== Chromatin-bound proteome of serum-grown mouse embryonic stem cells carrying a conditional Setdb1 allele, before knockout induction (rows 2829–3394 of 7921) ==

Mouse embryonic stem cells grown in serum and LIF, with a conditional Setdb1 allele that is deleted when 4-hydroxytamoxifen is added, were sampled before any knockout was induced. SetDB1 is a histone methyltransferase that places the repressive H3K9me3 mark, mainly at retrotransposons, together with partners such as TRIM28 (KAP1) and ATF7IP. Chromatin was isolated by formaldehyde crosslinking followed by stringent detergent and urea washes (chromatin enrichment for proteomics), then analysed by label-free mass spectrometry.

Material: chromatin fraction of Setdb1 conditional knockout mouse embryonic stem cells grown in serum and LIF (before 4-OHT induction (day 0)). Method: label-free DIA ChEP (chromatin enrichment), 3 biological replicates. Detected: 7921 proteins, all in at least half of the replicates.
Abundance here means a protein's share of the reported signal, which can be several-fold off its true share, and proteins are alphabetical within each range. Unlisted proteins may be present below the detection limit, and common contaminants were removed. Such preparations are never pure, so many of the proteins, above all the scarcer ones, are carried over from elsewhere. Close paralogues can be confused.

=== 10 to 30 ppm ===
• Aaas Aladin
• Abhd4 (Lyso)-N-acylphosphatidylethanolamine lipase
• Abl2 Tyrosine-protein kinase
• Abraxas1 BRCA1-A complex subunit Abraxas 1
• Acot1 Acyl-coenzyme A thioesterase 1
• Actr2 Actin-related protein 2
• Actr5 Actin-related protein 5
• Adat1 tRNA-specific adenosine deaminase 1
• Adat2 tRNA-specific adenosine deaminase 2
• Adrm1 Proteasomal ubiquitin receptor ADRM1
• Aebp2 Zinc finger protein AEBP2
• Aff1 AF4/FMR2 family, member 1
• Ahcyl1 S-adenosylhomocysteine hydrolase-like protein 1
• Ahnak2 AHNAK nucleoprotein 2
• Ahsa2 Activator of 90 kDa heat shock protein ATPase homolog 2
• Aifm1 Apoptosis-inducing factor 1, mitochondrial
• Aifm2 Ferroptosis suppressor protein 1
• Ak1 Adenylate kinase isoenzyme 1
• Akap12 A-kinase anchor protein 12
• Akr1e2 1,5-anhydro-D-fructose reductase
• Aldh18a1 Delta-1-pyrroline-5-carboxylate synthase
• Alkbh3 Alpha-ketoglutarate-dependent dioxygenase alkB homolog 3
• Alms1 ALMS1, centrosome and basal body associated
• Ap1b1 AP-1 complex subunit beta-1
• Ap2a2 AP-2 complex subunit alpha-2
• Apaf1 Apoptotic protease-activating factor 1
• Apc APC, WNT signaling pathway regulator
• Apex2 DNA-(apurinic or apyrimidinic site) endonuclease
• Araf Serine/threonine-protein kinase A-Raf
• Arf6 ADP-ribosylation factor 6
• Arhgap11a Rho GTPase-activating protein 11A
• Arhgap21 Rho GTPase-activating protein 21
• Arih2 E3 ubiquitin-protein ligase ARIH2
• Arl3 ADP-ribosylation factor-like protein 3
• Arl6ip5 PRA1 family protein 3
• Armc8 Armadillo repeat-containing protein 8
• Ascc3 Activating signal cointegrator 1 complex subunit 3
• Asxl2 Putative Polycomb group protein ASXL2
• Atn1 Atrophin-1
• Atp13a1 Endoplasmic reticulum transmembrane helix translocase
• Atp1a1 Sodium/potassium-transporting ATPase subunit alpha-1
• Atxn2l Ataxin-2-like protein
• Bag6 Large proline-rich protein BAG6
• Banp Protein BANP
• Bbx HMG box transcription factor BBX
• Bcap31 B-cell receptor-associated protein 31
• Bcat2 Branched-chain-amino-acid aminotransferase, mitochondrial
• Bcl7b B-cell CLL/lymphoma 7 protein family member B
• Bdh1 D-beta-hydroxybutyrate dehydrogenase, mitochondrial
• Birc6 Dual E2 ubiquitin-conjugating enzyme/E3 ubiquitin-protein ligase BIRC6
• Bnc2 Zinc finger protein basonuclin-2
• Brd8 Bromodomain-containing protein 8
• Bri3bp BRI3-binding protein
• Btf3l4 Transcription factor BTF3 homolog 4
• Bub1b Mitotic checkpoint serine/threonine-protein kinase BUB1 beta
• Cap1 Adenylyl cyclase-associated protein 1
• Capza1 F-actin-capping protein subunit alpha-1
• Carhsp1 Calcium-regulated heat stable protein 1
• Cat Catalase
• Ccdc174 Coiled-coil domain-containing protein 174
• Ccdc61 Centrosomal protein CCDC61
• Ccdc88c Protein Daple
• Ccdc9 Coiled-coil domain containing 9
• Cdc42 Cell division control protein 42 homolog
• Cdc45 Cell division control protein 45 homolog
• Cdk10 Cyclin-dependent kinase 10
• Cdk5 Cyclin-dependent kinase 5
• Cdk8 Cyclin-dependent kinase 8
• Cebpb CCAAT/enhancer-binding protein beta
• Cenph Centromere protein H
• Cenpp Centromere protein P
• Cep131 Centrosomal protein of 131 kDa
• Cep192 Centrosomal protein 192
• Cep350 Centrosome-associated protein 350
• Cep63 Centrosomal protein of 63 kDa
• Cep85 Centrosomal protein of 85 kDa
• Chordc1 Cysteine and histidine-rich domain-containing protein 1
• Chrac1 Chromatin accessibility complex protein 1
• Chuk Inhibitor of nuclear factor kappa-B kinase subunit alpha
• Ckap5 Cytoskeleton associated protein 5
• Cltb Clathrin light chain B
• Cnn2 Calponin-2
• Cog4 Conserved oligomeric Golgi complex subunit 4
• Copg1 Coatomer subunit gamma-1
• Cops3 COP9 signalosome complex subunit 3
• Cops6 COP9 signalosome complex subunit 6
• Cops7a COP9 signalosome complex subunit 7a
• Coro1a Coronin-1A
• Coro1b Coronin-1B
• Cpt2 Carnitine O-palmitoyltransferase 2, mitochondrial
• Crabp1 Cellular retinoic acid-binding protein 1
• Crcp DNA-directed RNA polymerase III subunit RPC9
• Creb1 Cyclic AMP-responsive element-binding protein 1
• Cry1 Cryptochrome-1
• Cs Citrate synthase, mitochondrial
• Csk Tyrosine-protein kinase CSK
• Csnk1e Casein kinase I isoform epsilon
• Cth Cystathionine gamma-lyase
• Cyb5a Cytochrome b5
• Cyfip1 Cytoplasmic FMR1-interacting protein 1
• Dcaf10 DDB1- and CUL4-associated factor 10
• Dcaf11 DDB1- and CUL4-associated factor 11
• Dcaf17 DDB1- and CUL4-associated factor 17
• Dcaf7 DDB1- and CUL4-associated factor 7
• Dcakd Dephospho-CoA kinase domain-containing protein
• Dcp2 m7GpppN-mRNA hydrolase
• Dcun1d2 DCN1-like protein 2
• Dda1 DET1- and DDB1-associated protein 1
• Ddah2 Putative hydrolase DDAH2
• Dennd6a Protein DENND6A
• Des Desmin
• Dhrs1 Dehydrogenase/reductase SDR family member 1
• Dhrs7 Dehydrogenase/reductase SDR family member 7
• Diaph3 Protein diaphanous homolog 3
• Dnaaf10 Dynein axonemal assembly factor 10
• Dnajc21 DnaJ homolog subfamily C member 21
• Dnajc6 Auxilin
• Dnm2 dynamin GTPase
• Dnpep Aspartyl aminopeptidase
• Dock6 Dedicator of cytokinesis 6
• Dpf1 Zinc finger protein neuro-d4
• Dpysl2 Dihydropyrimidinase-related protein 2
• Dsg2 Desmoglein-2
• Dtl Denticleless protein homolog
• Dxo Decapping and exoribonuclease protein
• Dync1i2 Cytoplasmic dynein 1 intermediate chain 2
• Dync1li1 Cytoplasmic dynein 1 light intermediate chain 1
• E2f3 Transcription factor E2F3
• Eef1akmt1 EEF1A lysine methyltransferase 1
• Eif3i Eukaryotic translation initiation factor 3 subunit I
• Eif3m Eukaryotic translation initiation factor 3 subunit M
• Eif4g2 Eukaryotic translation initiation factor 4 gamma 2
• Enc1 Ectoderm-neural cortex protein 1
• Epc1 Enhancer of polycomb homolog 1
• Ercc5 DNA excision repair protein ERCC-5
• Ercc6l2 DNA excision repair protein ERCC-6-like 2
• Erf ETS domain-containing transcription factor ERF
• Erich1 Glutamate rich 1
• Esco1 N-acetyltransferase ESCO1
• Esr1 Estrogen receptor
• Etv6 Transcription factor ETV6
• Exoc6b Exocyst complex component 6B
• Exosc8 Exosome complex component RRP43
• Fam111a Serine protease FAM111A
• Fan1 Fanconi-associated nuclease 1
• Fancl E3 ubiquitin-protein ligase FANCL
• Fbxo11 F-box only protein 11
• Fbxo22 F-box only protein 22
• Fgf4 Fibroblast growth factor 4
• Fhl3 Four and a half LIM domains protein 3
• Flywch1 FLYWCH-type zinc finger-containing protein 1
• Fndc3a Fibronectin type-III domain-containing protein 3A
• Foxj3 Forkhead box protein J3
• Foxn4 Forkhead box protein N4
• Foxp4 Forkhead box protein P4
• Fth1 Ferritin heavy chain
• Galnt1 Polypeptide N-acetylgalactosaminyltransferase 1
• Ganab Neutral alpha-glucosidase AB
• Gas2l3 Growth arrest-specific 2 like 3
• Gatd3 Glutamine amidotransferase-like class 1 domain-containing protein 3, mitochondrial
• Gcn1 Stalled ribosome sensor GCN1
• Gins1 DNA replication complex GINS protein PSF1
• Gins2 DNA replication complex GINS protein PSF2
• Gins4 DNA replication complex GINS protein SLD5
• Gli1 Zinc finger protein GLI1
• Glud1 Glutamate dehydrogenase 1, mitochondrial
• Gm14406 Predicted gene 14406
• Gmeb2 Glucocorticoid modulatory element-binding protein 2
• Gmnn Geminin
• Gnas Guanine nucleotide-binding protein G(s) subunit alpha isoforms XLas
• Gnpnat1 Glucosamine 6-phosphate N-acetyltransferase
• Golga5 Golgin subfamily A member 5
• Got2 Aspartate aminotransferase, mitochondrial
• Gsto1 Glutathione S-transferase omega-1
• Gtf2a2 Transcription initiation factor IIA subunit 2
• Gtf2h3 General transcription factor IIH subunit 3
• Gtf2h4 General transcription factor IIH subunit 4
• Gtf3c6 General transcription factor 3C polypeptide 6
• Gtpbp1 GTP-binding protein 1
• Hacd2 Very-long-chain (3R)-3-hydroxyacyl-CoA dehydratase 2
• Hadha Trifunctional enzyme subunit alpha, mitochondrial
• Hadhb Trifunctional enzyme subunit beta, mitochondrial
• Hars1 Histidine--tRNA ligase, cytoplasmic
• Haus4 HAUS augmin-like complex subunit 4
• Hcfc2 Host cell factor 2
• Hdac3 Histone deacetylase 3
• Helb DNA helicase B
• Hmox1 Heme oxygenase 1
• Hook2 Protein Hook homolog 2
• Hprt1 Hypoxanthine-guanine phosphoribosyltransferase
• Hrob Homologous recombination OB-fold protein
• Hs1bp3 HCLS1-binding protein 3
• Hsd17b10 17beta-hydroxysteroid dehydrogenase type 10/short chain L-3-hydroxyacyl-CoA dehydrogenase
• Hsd17b11 Estradiol 17-beta-dehydrogenase 11
• Hsf2bp Heat shock factor 2-binding protein
• Hspa1b Heat shock 70 kDa protein 1B
• Htt Huntingtin
• Iars1 Isoleucine--tRNA ligase, cytoplasmic
• Idh2 Isocitrate dehydrogenase [NADP], mitochondrial
• Idh3a Isocitrate dehydrogenase
• Idh3g Isocitrate dehydrogenase [NAD] subunit gamma 1, mitochondrial
• Igf2bp2 Insulin-like growth factor 2 mRNA-binding protein 2
• Iqgap1 Ras GTPase-activating-like protein IQGAP1
• Iqgap3 IQ motif containing GTPase activating protein 3
• Isyna1 Inositol-3-phosphate synthase 1
• Itgb3bp Centromere protein R
• Itpk1 Inositol-tetrakisphosphate 1-kinase
• Itprid2 Protein ITPRID2
• Ivns1abp Influenza virus NS1A-binding protein homolog
• Jak3 Tyrosine-protein kinase JAK3
• Kat14 Cysteine-rich protein 2-binding protein
• Katnb1 Katanin p80 WD40 repeat-containing subunit B1
• Kbtbd4 Kelch repeat and BTB domain-containing protein 4
• Kbtbd7 Kelch repeat and BTB (POZ) domain containing 7
• Kctd10 BTB/POZ domain-containing adapter for CUL3-mediated RhoA degradation protein 3
• Kif13a Kinesin family member 13A
• Klc4 Kinesin light chain 4
• Klf10 Krueppel-like factor 10
• Klf3 Krueppel-like factor 3
• Klhdc4 Kelch domain containing 4
• Kmt2c [histone H3]-lysine(4) N-methyltransferase
• Kntc1 Kinetochore-associated protein 1
• Kpna1 Importin subunit alpha-5
• Kpna4 Importin subunit alpha-3
• Kpna6 Importin subunit alpha-7
• Kti12 Protein KTI12 homolog
• Larp1 La-related protein 1
• Larp4 La-related protein 4
• Lefty1 Left-right determination factor 1
• Leng1 Leukocyte receptor cluster member 1 homolog
• Lgals1 Galectin-1
• Lima1 LIM domain and actin-binding protein 1
• Lims1 LIM and senescent cell antigen-like-containing domain protein 1
• Lin54 Protein lin-54 homolog
• Lin9 Protein lin-9 homolog
• Lman1 Protein ERGIC-53
• Lrif1 Ligand-dependent nuclear receptor-interacting factor 1
• Lrrc34 Leucine-rich repeat-containing protein 34
• Lsg1 Large subunit GTPase 1 homolog
• Lsm14a Protein LSM14 homolog A
• Lsm2 U6 snRNA-associated Sm-like protein LSm2
• Luzp1 Leucine zipper protein 1
• Maea E3 ubiquitin-protein transferase MAEA
• Map2k2 Dual specificity mitogen-activated protein kinase kinase 2
• Map3k1 Mitogen-activated protein kinase kinase kinase 1
• Mapk13 Mitogen-activated protein kinase 13
• Mapk14 Mitogen-activated protein kinase 14
• Mapkapk2 MAP kinase-activated protein kinase 2
• Mbd2 Methyl-CpG-binding domain protein 2
• Mbip MAP3K12-binding inhibitory protein 1
• Mcm9 DNA helicase MCM9
• Mcph1 Microcephalin
• Mcts1 Malignant T-cell-amplified sequence 1
• Mdm2 E3 ubiquitin-protein ligase Mdm2
• Mdp1 Magnesium-dependent phosphatase 1
• Med12 Mediator of RNA polymerase II transcription subunit 12
• Med13l Mediator of RNA polymerase II transcription subunit 13
• Med20 Mediator of RNA polymerase II transcription subunit 20
• Med26 Mediator of RNA polymerase II transcription subunit 26
• Med4 Mediator of RNA polymerase II transcription subunit 4
• Med8 Mediator of RNA polymerase II transcription subunit 8
• Mettl1 tRNA (guanine-N(7)-)-methyltransferase
• Mettl5 rRNA N(6)-adenosine-methyltransferase METTL5
• Mgmt Methylated-DNA--protein-cysteine methyltransferase
• Mios GATOR2 complex protein MIOS
• Mlh3 MutL homolog 3
• Mllt10 Protein AF-10
• Mprip Myosin phosphatase Rho interacting protein
• Mrpl13 Large ribosomal subunit protein uL13m
• Mrps30 Large ribosomal subunit protein mL65
• Mrtfa Myocardin related transcription factor A
• Msl1 Male-specific lethal 1 homolog
• Msl2 E3 ubiquitin-protein ligase MSL2
• Mtmr9 Myotubularin-related protein 9
• Mtor Serine/threonine-protein kinase mTOR
• Mtrr Methionine synthase reductase
• Myd88 Myeloid differentiation primary response protein MyD88
• Mysm1 Deubiquitinase MYSM1
• N4bp1 NEDD4-binding protein 1
• Naa40 N-alpha-acetyltransferase 40
• Nae1 NEDD8-activating enzyme E1 regulatory subunit
• Naf1 H/ACA ribonucleoprotein complex non-core subunit NAF1
• Natd1 Protein NATD1
• Ncoa2 Nuclear receptor coactivator 2
• Nedd4l E3 ubiquitin-protein ligase NEDD4-like
• Neil1 Endonuclease 8-like 1
• Nek7 Serine/threonine-protein kinase Nek7
• Nfkb1 Nuclear factor NF-kappa-B p105 subunit
• Nfxl1 Nuclear transcription factor, X-box binding-like 1
• Nfyb Nuclear transcription factor Y subunit beta
• Niban1 Protein Niban 1
• Nid1 Nidogen-1
• Nit2 Omega-amidase NIT2
• Nmnat1 Nicotinamide/nicotinic acid mononucleotide adenylyltransferase 1
• Nrbp1 Nuclear receptor-binding protein
• Nsd3 Nuclear receptor binding SET domain protein 3
• Nubp2 Cytosolic Fe-S cluster assembly factor NUBP2
• Ofd1 Centriole and centriolar satellite protein OFD1
• Ogdh 2-oxoglutarate dehydrogenase complex component E1
• Ogfr Opioid growth factor receptor
• Ogg1 N-glycosylase/DNA lyase
• Otud6b Deubiquitinase OTUD6B
• Otx2 Homeobox protein OTX2
• Pak4 Serine/threonine-protein kinase PAK 4
• Pbx2 Pre-B-cell leukemia transcription factor 2
• Pdcd7 Programmed cell death 7
• Pdha1 Pyruvate dehydrogenase E1 component subunit alpha, somatic form, mitochondrial
• Pdlim7 PDZ and LIM domain protein 7
• Pgap1 GPI inositol-deacylase
• Pgp Glycerol-3-phosphate phosphatase
• Pgpep1 Pyroglutamyl-peptidase 1
• Pgrmc2 Membrane-associated progesterone receptor component 2
• Phf20l1 PHD finger protein 20-like protein 1
• Pi4ka Phosphatidylinositol 4-kinase alpha
• Pias3 E3 SUMO-protein ligase PIAS3
• Picalm Phosphatidylinositol-binding clathrin assembly protein
• Pik3c3 Phosphatidylinositol 3-kinase catalytic subunit type 3
• Pik3r2 Phosphatidylinositol 3-kinase regulatory subunit beta
• Pik3r4 Phosphoinositide 3-kinase regulatory subunit 4
• Pir Pirin
• Plcd1 Phosphoinositide phospholipase C
• Pms2 Mismatch repair endonuclease PMS2
• Poli DNA polymerase iota
• Polr2f DNA-directed RNA polymerases I, II, and III subunit RPABC2
• Polr2j Polymerase (RNA) II (DNA directed) polypeptide J
• Polr3c DNA-directed RNA polymerase III subunit RPC3
• Polr3f DNA-directed RNA polymerase III subunit RPC6
• Ppat Amidophosphoribosyltransferase
• Ppm1a Protein phosphatase 1A
• Ppm1d Protein phosphatase 1D
• Ppm1l Protein phosphatase 1L
• Ppp1r12a Protein phosphatase 1 regulatory subunit 12A
• Ppp2r2d Serine/threonine-protein phosphatase 2A 55 kDa regulatory subunit B delta isoform
• Ppp2r5a Serine/threonine-protein phosphatase 2A 56 kDa regulatory subunit alpha isoform
• Ppp2r5e Serine/threonine-protein phosphatase 2A 56 kDa regulatory subunit epsilon isoform
• Ppp4r2 Serine/threonine-protein phosphatase 4 regulatory subunit 2
• Ppp6r3 Serine/threonine-protein phosphatase 6 regulatory subunit 3
• Prdm10 PR domain zinc finger protein 10
• Prdm16 Histone-lysine N-methyltransferase PRDM16
• Prkcd Protein kinase C delta type
• Prkci Protein kinase C iota type
• Prmt3 Protein arginine N-methyltransferase 3
• Prmt7 Protein arginine N-methyltransferase 7
• Prpf39 Pre-mRNA processing factor 39
• Prph Peripherin
• Prr14 Proline-rich protein 14
• Prrc2b Proline-rich coiled-coil 2B
• Prune1 Exopolyphosphatase PRUNE1
• Prxl2b Prostamide/prostaglandin F synthase
• Psmg2 Proteasome assembly chaperone 2
• Ptgr1 Prostaglandin reductase 1
• Ptpn11 Tyrosine-protein phosphatase non-receptor type 11
• Ptpn21 Tyrosine-protein phosphatase non-receptor type
• Pus10 tRNA pseudouridine synthase Pus10
• Pycard Apoptosis-associated speck-like protein containing a CARD
• Q5XFZ0 UPF0711 protein C18orf21 homolog
• Q80X32 UPF0461 protein C5orf24 homolog
• Q8C5K5 Uncharacterized protein CXorf38 homolog
• Qtrt1 Queuine tRNA-ribosyltransferase catalytic subunit 1
• Rab14 Ras-related protein Rab-14
• Rab18 Ras-related protein Rab-18
• Rab35 Ras-related protein Rab-35
• Rab6a Ras-related protein Rab-6A
• Rab8b Ras-related protein Rab-8B
• Rabggta Geranylgeranyl transferase type-2 subunit alpha
• Rad17 Cell cycle checkpoint protein RAD17
• Rad51ap1 RAD51-associated protein 1
• Rbbp8 DNA endonuclease RBBP8
• Rbm38 RNA-binding protein 38
• Rdx Radixin
• Repin1 Replication initiator 1
• Rev3l DNA polymerase zeta catalytic subunit
• Rhoa Transforming protein RhoA
• Rimoc1 RAB7A-interacting MON1-CCZ1 complex subunit 1
• Ripk1 Receptor-interacting serine/threonine-protein kinase 1
• Rlim E3 ubiquitin-protein ligase RLIM
• Rnaseh1 Ribonuclease H1
• Rnaseh2a Ribonuclease H2 subunit A
• Rnf113a1 Ring finger protein 113A1
• Rnf25 E3 ubiquitin-protein ligase RNF25
• Rpn2 Dolichyl-diphosphooligosaccharide--protein glycosyltransferase subunit 2
• Rpp25 Ribonuclease P protein subunit p25
• Rps27 Small ribosomal subunit protein eS27
• Rps27a Ubiquitin-ribosomal protein eS31 fusion protein
• Rps29 Small ribosomal subunit protein uS14
• Rps4l 40S ribosomal protein S4
• Rrm2 Ribonucleoside-diphosphate reductase subunit M2
• Rrn3 RNA polymerase I-specific transcription initiation factor RRN3
• Sall2 Spalt like transcription factor 2
• Sass6 Spindle assembly abnormal protein 6 homolog
• Sdha Succinate dehydrogenase [ubiquinone] flavoprotein subunit, mitochondrial
• Sec31a Protein transport protein Sec31A
• Sec62 Translocation protein SEC62
• Serpinb6d Serpin B6
• Serpinh1 Serpin H1
• Setd5 Histone-lysine N-methyltransferase SETD5
• Setd6 N-lysine methyltransferase SETD6
• Sf3b5 Splicing factor 3B subunit 5
• Sgta Small glutamine-rich tetratricopeptide repeat-containing protein alpha
• Shcbp1 SHC SH2 domain-binding protein 1
• Shoc2 Leucine-rich repeat protein SHOC-2
• Shroom2 Protein Shroom2
• Six4 Homeobox protein SIX4
• Skp2 S-phase kinase-associated protein 2
• Slbp Histone RNA hairpin-binding protein
• Slx4 Structure-specific endonuclease subunit SLX4
• Smad3 Mothers against decapentaplegic homolog 3
• Smap Small acidic protein
• Smg7 Nonsense-mediated mRNA decay factor SMG7
• Smyd3 Histone-lysine N-methyltransferase SMYD3
• Snrnp35 U11/U12 small nuclear ribonucleoprotein 35 kDa protein
• Snrnp48 U11/U12 small nuclear ribonucleoprotein 48 kDa protein
• Snx1 Sorting nexin-1
• Snx5 Sorting nexin-5
• Snx6 Sorting nexin-6
• Spc24 Kinetochore protein Spc24
• Spdl1 Protein Spindly
• Specc1l Cytospin-A
• Spindoc Spindlin interactor and repressor of chromatin-binding protein
• Sra1 Steroid receptor RNA activator 1
• Srp14 Signal recognition particle 14 kDa protein
• Srp54 Signal recognition particle subunit SRP54
• Srp68 Signal recognition particle subunit SRP68
• Srprb Signal recognition particle receptor subunit beta
• Ssr1 Translocon-associated protein subunit alpha
• Stat1 Signal transducer and activator of transcription
• Stat5b Signal transducer and activator of transcription 5B
• Stau1 Staufen double-stranded RNA binding protein 1
• Stk38 Serine/threonine-protein kinase 38
• Stk40 Serine/threonine-protein kinase 40
• Strn3 Striatin-3
• Stt3a Dolichyl-diphosphooligosaccharide--protein glycosyltransferase subunit STT3A
• Stt3b Dolichyl-diphosphooligosaccharide--protein glycosyltransferase subunit STT3B
• Sucla2 Succinate--CoA ligase [ADP-forming] subunit beta, mitochondrial
• Suclg1 Succinate--CoA ligase [ADP/GDP-forming] subunit alpha, mitochondrial
• Supt20 SPT20 SAGA complex component
• Svil Supervillin
• Sycp1 Synaptonemal complex protein 1
• Taf12 Transcription initiation factor TFIID subunit 12
• Taf5 TATA-box binding protein associated factor 5
• Taf6l TATA-box binding protein associated factor 6 like
• Tango6 Transport and Golgi organization protein 6 homolog
• Tbc1d13 TBC1 domain family member 13
• Tbc1d25 TBC1 domain family member 25
• Tcf12 Transcription factor 12
• Tent4a Terminal nucleotidyltransferase 4A
• Tes Testin
• Tex15 Testis-expressed protein 15
• Tfap4 Activator protein 4
• Tfdp1 Transcription factor Dp-1
• Tfeb Transcription factor EB
• Tfrc Transferrin receptor protein 1
• Thap11 THAP domain-containing protein 11
• Ticrr Treslin
• Tle5 TLE family member 5
• Tnip1 TNFAIP3-interacting protein 1
• Tom1 Target of Myb1 membrane trafficking protein
• Tomm70 Mitochondrial import receptor subunit TOM70
• Tpd52l2 Tumor protein D54
• Trerf1 Transcriptional-regulating factor 1
• Trim25 E3 ubiquitin/ISG15 ligase TRIM25
• Trim27 Zinc finger protein RFP
• Trip13 Pachytene checkpoint protein 2 homolog
• Trmt61a tRNA (adenine(58)-N(1))-methyltransferase catalytic subunit TRMT61A
• Troap Tastin
• Tsn Translin
• Ttc33 Tetratricopeptide repeat protein 33
• Ttc5 Tetratricopeptide repeat protein 5
• Ttll12 Tubulin--tyrosine ligase-like protein 12
• Tubgcp2 Gamma-tubulin complex component 2
• Txlng Gamma-taxilin
• Uap1l1 UDP-N-acetylhexosamine pyrophosphorylase-like protein 1
• Uba3 NEDD8-activating enzyme E1 catalytic subunit
• Ube2d2 Ubiquitin-conjugating enzyme E2 D2
• Ubl7 Ubiquitin-like protein 7
• Ubox5 RING finger protein 37
• Ubr3 E3 ubiquitin-protein ligase UBR3
• Ufl1 E3 UFM1-protein ligase 1
• Upf1 Regulator of nonsense transcripts 1
• Upf2 Regulator of nonsense transcripts 2
• Usf1 Upstream stimulatory factor 1
• Usf2 Upstream stimulatory factor 2
• Usp10 Ubiquitin carboxyl-terminal hydrolase 10
• Usp11 Ubiquitin carboxyl-terminal hydrolase 11
• Usp3 Ubiquitin carboxyl-terminal hydrolase 3
• Usp37 Ubiquitin carboxyl-terminal hydrolase
• Uvrag UV radiation resistance-associated protein
• Vcf1 Family with sequence similarity 104, member A
• Vti1b Vesicle transport through interaction with t-SNAREs 1B
• Vwa8 von Willebrand factor A domain-containing protein 8
• Wasl Actin nucleation-promoting factor WASL
• Wdr13 WD repeat-containing protein 13
• Wdr26 WD repeat-containing protein 26
• Wdr83 WD repeat domain-containing protein 83
• Wdtc1 WD and tetratricopeptide repeats protein 1
• Wwp2 NEDD4-like E3 ubiquitin-protein ligase WWP2
• Xpa DNA repair protein complementing XP-A cells homolog
• Ythdf3 YTH domain-containing family protein 3
• Zbtb1 Zinc finger and BTB domain-containing protein 1
• Zbtb17 Zinc finger and BTB domain-containing protein 17
• Zbtb21 Zinc finger and BTB domain containing 21
• Zbtb7b Zinc finger and BTB domain-containing protein 7B
• Zbtb8os Protein archease
• Zc3h10 Zinc finger CCCH domain-containing protein 10
• Zeb2 Zinc finger E-box-binding homeobox 2
• Zfp1001 Zinc finger protein 1001
• Zfp1005 Zinc finger protein 1005
• Zfp1010 Predicted gene 14409
• Zfp2 Zinc finger protein ZFP2
• Zfp26 Zinc finger protein 26
• Zfp27 Zinc finger protein 27
• Zfp346 Zinc finger protein 346
• Zfp407 Zinc finger protein 407
• Zfp442 Zinc finger protein 442
• Zfp623 Brain specific protein 5
• Zfp64 Zinc finger protein 64
• Zfp644 Zinc finger protein 644
• Zfp729a Zinc finger protein 729a
• Zfp759 Regulator of sex-limitation candidate 8
• Zfp799 Zinc finger protein 799
• Zfp949 Zinc finger protein 949
• Zfp956 Zinc finger protein 956
• Zhx2 Zinc fingers and homeoboxes protein 2
• Zkscan3 Zinc finger protein with KRAB and SCAN domains 3
• Znf131 Zinc finger protein 131
• Znf219 Zinc finger protein 219
• Znf24 Zinc finger protein 24
• Znf260 Zinc finger protein 260
• Znf319 Zinc finger protein 319
• Znf346 Zinc finger protein 346
• Znf385a Zinc finger protein 385A
• Znf445 Zinc finger protein 445
• Znf513 Zinc finger protein 513
• Znf629 Zinc finger protein 629
• Zng1 Zinc-regulated GTPase metalloprotein activator 1
• Zscan20 Zinc finger and SCAN domain-containing protein 20
• Zswim1 Zinc finger SWIM domain-containing protein 1

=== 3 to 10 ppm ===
• Acss2 Acetyl-coenzyme A synthetase, cytoplasmic
• Akap17b A-kinase anchor protein 17B
• Ankrd26 Ankyrin repeat domain 26
• Ap3m1 AP-3 complex subunit mu-1
• Asrgl1 Isoaspartyl peptidase/L-asparaginase
• Atf2 Cyclic AMP-dependent transcription factor ATF-2
• Brpf3 Bromodomain and PHD finger-containing protein 3
• Chtf18 CTF18, chromosome transmission fidelity factor 18
• Dbf4 Protein DBF4 homolog A
• Eif2b5 Translation initiation factor eIF2B subunit epsilon
• Fgd1 FYVE, RhoGEF and PH domain-containing protein 1
• Gpd1l Glycerol-3-phosphate dehydrogenase 1-like protein
• Ino80d INO80 complex subunit D
• Mcm8 DNA helicase MCM8
• Mis12 Protein MIS12 homolog
• Nr2f6 Nuclear receptor subfamily 2 group F member 6
• Pelo Protein pelota homolog
• Pgrmc1 Membrane-associated progesterone receptor component 1
• Ppp1r21 Protein phosphatase 1 regulatory subunit 21
• Prdx5 Peroxiredoxin-5, mitochondrial
• Rad1 Cell cycle checkpoint protein RAD1
• Senp6 Sentrin-specific protease 6
• Sephs2 Selenide, water dikinase 2
• Slc25a5 ADP/ATP translocase 2
• Trmt13 tRNA:m(4)X modification enzyme TRM13 homolog
• Vps35 Vacuolar protein sorting-associated protein 35
• Zfand1 AN1-type zinc finger protein 1
• Zfp54 Zinc finger protein 54
• Znf569 Zinc finger protein 569